**Mus musculus Mechanosensitive cation channel TMEM63A (Tmem63a)**

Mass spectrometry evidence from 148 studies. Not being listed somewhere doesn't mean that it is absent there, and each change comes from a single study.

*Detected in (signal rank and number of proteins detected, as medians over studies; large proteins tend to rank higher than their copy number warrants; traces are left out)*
  blood myeloid cells; #120 of 6000 (1 study)
  nucleus pulposus; #470 of 4300 (1 study)
  pancreatic islets; #1400 of 7200 (4 studies, 890 to 3100)
  bone marrow neutrophils; #1200 of 4100 (2 studies, 1100 to 1200)
  lung neutrophils; #1200 of 4200 (1 study)
  gastric epithelial cells; #1400 of 4400 (1 study)
  cortical astrocytes; #1700 of 6500 (1 study)
  thoracic aorta; #2100 of 7900 (1 study)
  intestinal crypts; #1500 of 4100 (1 study)
  AML12 cells; #1600 of 4100 (3 studies, 1300 to 2600)
  superior mesenteric artery; #1300 of 2400 (1 study)
  MEF cells; #1900 of 5100 (1 study)
  paw skin; #2200 of 6900 (2 studies, 2100 to 2300)
  C2C12 cells; #2100 of 6100 (2 studies, 1900 to 2300)
  stomach; #2400 of 7700 (3 studies, 2300 to 4600)
  Hoxb8-derived neutrophils; #1800 of 3900 (1 study)
  synovial fluid cells; #1600 of 3100 (1 study)
  sublingual gland; #1800 of 3900 (1 study)
  splenic red pulp macrophages; #2300 of 6400 (1 study)
  submandibular gland; #1900 of 3900 (1 study)
  lymph node fibroblastic reticular cells; #1600 of 2800 (1 study)
  liver sinusoidal endothelial cells; #2500 of 6500 (1 study)
  spinal cord macrophages; #2900 of 8400 (1 study)
  aorta; #2200 of 4800 (1 study)
  fibroblasts; #2800 of 7900 (1 study)
  N9 microglia; #2500 of 6300 (1 study)
  colon epithelium (Mus musculus with Citrobacter rodentium); #2600 of 6300 (1 study)
  liver endothelial cells; #2200 of 4100 (1 study)
  pancreatic cancer cells; #2900 of 7100 (1 study)
  hepatoma cells; #3200 of 8600 (1 study)
  cortical thymic epithelial cells; #1900 of 2900 (1 study)
  microglia; #2800 of 6300 (7 studies, 2100 to 3700)
  lung fibroblasts; #3000 of 7100 (1 study)
  Paneth cells (Mus musculus with Salmonella enterica); #2400 of 4600 (1 study)
  bone marrow inflammatory monocytes; #2900 of 6700 (1 study)
  NSC-34 cells; #2900 of 6300 (1 study)
  peritoneal macrophages; #3000 of 6800 (1 study)
  NCU10K cells; #2200 of 3600 (1 study)
  Paneth cells; #2500 of 4600 (1 study)
  Th17 cells; #2900 of 6000 (1 study)
  cultured microglia; #3200 of 7000 (1 study)
  peritoneal mast cells; #2600 of 4700 (1 study)
  lung; #3400 of 7400 (8 studies, middle half 3300 to 3600)
  tenocytes; #3100 of 6200 (1 study)
  glomerular endothelial cells; #2500 of 4000 (1 study)
  intestinal epithelial cells; #3400 of 7300 (1 study)
  J774A.1 cells; #3100 of 5900 (1 study)
  E0771 cells; #3200 of 6000 (1 study)
  GT1-7 cells; #2800 of 4200 (1 study)
  cardiomyocytes; #3200 of 5500 (1 study)
  naive CD4+ T cells; #2800 of 4200 (2 studies, 2500 to 3100)
  kidney glomerulus; #4100 of 8800 (1 study)
  bone marrow-derived macrophages; #3500 of 6400 (4 studies, 2400 to 4400)
  NIH-3T3 cells; #3600 of 6800 (2 studies, 3300 to 4000)
  small intestine epithelium; #3100 of 4900 (1 study)
  embryonic fibroblasts; #3800 of 6900 (12 studies, middle half 3300 to 4200)
  pancreas; #4000 of 7400 (2 studies, 3400 to 4500)
  proximal colon; #3600 of 5900 (1 study)
  distal colon; #3600 of 6000 (1 study)
  pancreatic cancer organoids; #3300 of 5100 (1 study)
  pelvis; #3600 of 6100 (1 study)
  femur; #3700 of 6200 (1 study)
  glomeruli; #4700 of 9700 (1 study)
  astrocytes; #3800 of 6400 (2 studies, 3600 to 4000)
  lung tumor; #3600 of 5500 (1 study)
  colon epithelial cells; #4000 of 6800 (3 studies, 2700 to 4000)
  RAW264.7 cells; #3800 of 6200 (1 study)
  spleen; #4500 of 8300 (5 studies, 3900 to 6100)
  forearm bone; #3900 of 6400 (1 study)
  CD4+ T cells; #4200 of 7400 (3 studies, 1900 to 5500)
  mIMCD3 cells; #3700 of 5400 (1 study)
  sciatic nerve; #4200 of 7000 (3 studies, 4100 to 4200)
  preosteoclasts; #3800 of 5600 (1 study)
  cardiac outflow tract; #4000 of 6200 (1 study)
  colon; #4600 of 8200 (4 studies, 2700 to 5200)
  bone marrow; #4500 of 7600 (2 studies, 4000 to 4900)
  gonadal white adipocytes; #4500 of 7600 (1 study)
  large intestine; #4400 of 7300 (1 study)
  podocytes; #4600 of 7400 (1 study)
  spinal cord stem cell cultures; #4700 of 7700 (1 study)
  dorsal root ganglion; #5100 of 8800 (2 studies, 4900 to 5300)
  mast cells; #4400 of 6600 (1 study)
  striatum; #5100 of 8800 (1 study)
  forebrain; #4800 of 7600 (1 study)
  ML-1 cells; #4700 of 7000 (1 study)
  hippocampus; #4700 of 6800 (1 study)
  liver; #5300 of 8600 (3 studies, 5100 to 5700)
  thymus; #5100 of 7900 (2 studies)
  B16-F10 cells; #5000 of 7400 (1 study)
  IMG microglial cells; #5400 of 8100 (1 study)
  intestine; #5400 of 8000 (1 study)
  blood progenitor cells; #5600 of 8300 (1 study)
  thalamus; #5800 of 8800 (1 study)
  MIN6 cells; #5800 of 8300 (1 study)
  subcutaneous adipose tissue; #5900 of 8700 (1 study)
  brain; #6200 of 9400 (3 studies, 4900 to 7200)
  visceral adipose tissue; #6000 of 8700 (1 study)

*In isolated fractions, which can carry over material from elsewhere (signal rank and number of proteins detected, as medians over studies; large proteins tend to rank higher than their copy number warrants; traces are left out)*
  RAW264.7 cells, phagosomes; #810 of 2800 (1 study)
  E0771 LM2 cells, plasma membrane; #960 of 3300 (1 study)
  bone marrow, membranes; #1600 of 8500 (1 study)
  brain and spinal cord, myelin; #1200 of 4400 (1 study)
  small intestinal epithelial cells, membranes; #1800 of 6400 (1 study)

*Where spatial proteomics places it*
  lysosome; E14TG2a cells

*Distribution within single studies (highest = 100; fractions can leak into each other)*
  cultured microglia 100, microglia 69, BV-2 cells 4
  stomach 100, lung 77, bone marrow 47, brain 44, down to gonadal adipose tissue 21
  paw skin 100, dorsal spinal cord 46, sciatic nerve 39, dorsal root ganglion 26
  fractions of 4T1 cells: 2800 g pellet 100, motile vesicles 52, blebbisomes 51, large extracellular vesicles 41, down to small extracellular vesicles 23

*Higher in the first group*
  TLR9 ligand added vs none, in wild-type B cells stimulated with anti-IgM and anti-CD40 [splenic CD23+ B cells from mice, purified and stimulated in vitro]: 1.6× (n=4)
  TLR9 ligand added vs none, in Rock1 knockout B cells stimulated with anti-IgM and anti-CD40 [splenic CD23+ B cells from mice, purified and stimulated in vitro]: 1.7× (n=4)
  wild-type C. rodentium-attached cells (6 dpi) vs uninfected [EpCAM+ colonic epithelial cells sorted from distal colon of C57BL/6 mice]: 1.6× (n=3)
  CRM12 C. rodentium-attached cells (6 dpi) vs uninfected [EpCAM+ colonic epithelial cells sorted from distal colon of C57BL/6 mice]: 1.4× (n=3)
  CYLD-deficient vs wild-type, day 3 of reprogramming [mouse embryonic fibroblasts and early iPSC colonies during reprogramming with Yamanaka factors]: 1.6× (n=3)
  Rbm20 R636Q knock-in vs wild type [NP-40 soluble fraction of left ventricles of 14-17 week old mice]: 1.3× (n=6)
  day 4 neutrophils vs day 0 progenitors, control cells [neutrophils differentiated from mouse Hoxb8 cells for 4 days vs mouse Hoxb8 cell-derived progenitors, before differentiation]: quantified only in d4 control (n=3)
  MARCH1 overexpression vs control vector [cell-surface proteins captured from mouse M1 myeloid leukemia cells]: 2.3× (n=5)
  hypoxia vs normoxia, wild type [murine T cells]: 2.9× (n=4)

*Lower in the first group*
  LPS + IL-4 stimulation vs naive [primary B cells from mouse lymph nodes, activated in culture]: 2.8× (n=3)
  activated vs naive [primary B cells from mouse lymph nodes]: 4.6× (n=3)
  LPS and IL-4 (24 h) vs naive [CD19+ B cells sorted from lymph nodes of adult C57BL/6 mice]: 1.8× (n=3)
  anti-CD40 (40 h) vs naive [B cells purified from lymph nodes of adult C57BL/6 mice]: 2.2× (n=3)
  anti-CD40 + IL-4 (40 h) vs naive [B cells purified from lymph nodes of adult C57BL/6 mice]: 2.2× (n=3)
  anti-IgM + anti-CD40 (40 h) vs naive [B cells purified from lymph nodes of adult C57BL/6 mice]: 17× (n=3)
  anti-IgM + anti-CD40 + IL-4 (40 h) vs naive [B cells purified from lymph nodes of adult C57BL/6 mice]: 5.5× (n=3)
  anti-IgM + IL-4 (40 h) vs naive [B cells purified from lymph nodes of adult C57BL/6 mice]: 5.1× (n=3)
  GATA-2 -77 enhancer mutant vs wild type [FACS-sorted blood progenitor cells from mice]: 2.9× (n=3)
  CD3/CD28 stimulation for 48 h vs not stimulated, Foxk1 knockout [CD8+ T cells from wild-type mice]: 3.7× (n=4)
  day 3 vs day 0 of reprogramming, wild-type [mouse embryonic fibroblasts and early iPSC colonies during reprogramming with Yamanaka factors]: 2.5× (n=3)
  day 3 vs day 0 of reprogramming, CYLD-deficient [mouse embryonic fibroblasts and early iPSC colonies during reprogramming with Yamanaka factors]: 1.7× (n=3)
  high-fat diet vs normal chow diet [liver of mice]: 1.6× (n=8)

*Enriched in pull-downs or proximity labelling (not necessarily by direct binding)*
  LysoTag lysosome IP vs mock IP [anti-HA pull-downs from homozygous VPS35 D620N knock-in mouse embryonic fibroblasts]: 4.9× (n=6)
  hydroxylamine-treated vs no-hydroxylamine control, untreated cells [acyl-biotin exchange pull-downs from immortalized mouse bone marrow-derived macrophages]: quantified only in untreated HA+ (n=3)
  hydroxylamine-treated vs no-hydroxylamine control, LPS-stimulated cells [acyl-biotin exchange pull-downs from immortalized mouse bone marrow-derived macrophages]: quantified only in LPS HA+ (n=3)
  LysoTag (L+) lysosome IP vs control (L-) IP [lysosome immunoprecipitates from liver of adult mice]: 35× (n=3)
  TMEM192-3xHA anti-HA LysoIP vs untagged background, cells expressing human APOE4 [anti-HA lysosome immunoprecipitates from mouse Neuro-2a neuroblastoma cells]: 8.9× (n=3)
  ZDHHC20 Y181G vs wild-type ZDHHC20, both with C18-Bz palmitate probe [probe-labelled protein pull-downs from mouse PDA530 Met pancreatic cancer cells overexpressing ZDHHC20]: quantified only in Y181G ZDHHC20 (n=4)

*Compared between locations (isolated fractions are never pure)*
  MoVes vs small EVs [extracellular vesicles from mouse 4T1 breast cancer cells]: 2.5× higher (n=3)
  dorsal spinal cord vs dorsal root ganglia [Mus musculus]: 1.8× higher (n=6)

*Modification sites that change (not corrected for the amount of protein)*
  S329 phosphorylation (Q91YT8): human ULK1 re-expression vs vector control, both starved in HBSS [ULK1/ULK2 double knockout mouse embryonic fibroblasts]: 15× higher (n=5)